# Oryza sativa A0A0R7VIM3, Cysteine proteinase inhibitor

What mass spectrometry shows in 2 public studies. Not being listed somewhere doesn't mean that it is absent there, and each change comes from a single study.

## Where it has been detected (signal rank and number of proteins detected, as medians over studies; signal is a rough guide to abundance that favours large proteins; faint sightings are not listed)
  leaf	#2200 of 7700 (2 studies, 600 to 3700)
  seed	#2600 of 6000 (1 study)

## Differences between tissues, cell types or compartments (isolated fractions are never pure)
  Oryza sativa; seed vs leaf: 1.5x higher (n=3)